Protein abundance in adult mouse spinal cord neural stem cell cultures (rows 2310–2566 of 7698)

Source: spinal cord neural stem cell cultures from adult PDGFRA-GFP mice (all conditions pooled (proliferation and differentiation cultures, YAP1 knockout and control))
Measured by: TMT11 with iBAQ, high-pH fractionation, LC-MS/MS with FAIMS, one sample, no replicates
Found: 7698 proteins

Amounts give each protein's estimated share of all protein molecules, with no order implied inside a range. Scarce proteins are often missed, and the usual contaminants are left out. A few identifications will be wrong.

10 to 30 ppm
Acad11; Acin1; Acp2; Adi1; Adpgk; Aga; Agk; Agpat5; Aldh5a1; Ampd2; Anapc11; Ap2a2; Ap3d1.
Ap3m1; Apip; Arl6; Armc10; Asf1b; Atp6v1d; Atp6v1g1; Babam1; Baz1b; Bcl2; Bid; Btd; Ccnk.
Cd99l2; Cdc42se2; Cdh2; Cdk2; Cdk5; Cherp; Clybl; Cmtm3; Coa7; Commd1; Comt; Cops7a; Cpne2.
Cpox; Cpsf6; Creld1; Csnk1a1; Dag1; Decr1; Derl2; Dhrs7; Dis3; Dnajc2; Dock7; Dtd1; Eef1akmt4.
Efhd2; Efl1; Eif2b5; Elp1; Emc1; Emg1; Ethe1; Exosc1; Exosc8; Faf1; Faf2; Fkbp14; Flot2.
Foxk2; Fuca1; Galnt1; Gapvd1; Gba1; Gcdh; Gins3; Git1; Gltp; Gmppb; Gnaq; Gosr1; Gpm6b.
Gpr17; Gpx8; Gsn; Gtf2f1; Hdgfl2; Heatr3; Hsdl1; Hspa14; Iscu; Itm2c; Lage3; Lamc1; Lancl1.
Larp4b; Larp7; Lbh; Ldah; Ldlr; Lgmn; Lnpk; Lrrn1; Lyar; Lypla2; Lyrm7; M6pr; Man2b1.
Map2k4; Map2k6; Map7d1; Mapre2; Mapt; Me2; Mettl26; Mmgt1; Mogs; Mri1; Mrpl28; Mrpl4; Mrpl46.
Mrpl9; Mrps28; Mrps5; Naa11; Naa25; Nacc1; Ncoa5; Ndufa6; Ndufaf1; Ndufaf3; Nfs1; Nipsnap1; Npepl1.
Nubp2; Nup54; Ogdhl; Oxa1l; Oxr1; P3h1; Pals2; Pcca; Pde1c; Pdxdc1; Pex19; Pfas; Phf3.
Pih1d1; Pisd; Pld3; Pnpla8; Pnpt1; Pofut2; Pold3; Pou3f1; Ppa2; Ppan; Ppm1f; Ppp1r9b; Ppp3r1.
Ppp4r3a; Prex1; Ptk2; Ptpn1; Ptprz1; Pus7; Pusl1; Pygm; Rab13; Rab28; Rab2b; Rab4b; Rab5b.
Rap2c; Rfc1; Rftn2; Rnf181; Rp2; Rprd1a; Rps6ka3; Rps6kb1; Rrs1; Rufy3; Sart1; Scamp3; Scfd1.
Sdcbp; Seh1l; Serhl; Setd7; Sf3b4; Shq1; Slc12a2; Slc1a2; Slc25a42; Slc29a1; Slc6a9; Slx9; Smarcc1.
Smdt1; Smn1; Smpd2; Snrnp40; Snx9; Sox2/Sox1/Sox21; Sparcl1; Srpk1; Srpk2; Srrm2; Srxn1; Stat3; Stau1.
Sting1; Stx5; Sumf2; Supt5h; Tamm41; Tax1bp3; Tbc1d17; Tbcc; Tbl2; Thrsp; Thyn1; Timm8a1; Tk1.
Tle4; Tmem214; Tmsb15b1; Tnfaip8; Tns3; Tom1; Tor1aip1; Tor1b; Tpd52; Tpmt; Tra2a; Trmt2a; Tspan31.
Tst; Tvp23b; Txnl4b; Ube2b; Ube2e2; Ube2j1; Ubxn6; Uqcc1; Usp7; Vamp4; Vasp; Vps26c; Vps28.
Vps4a; Vrk1; Washc3; Wdr37; Wdsub1; Wnk1; Xpo7; Zfp235; Znf326; Zwilch.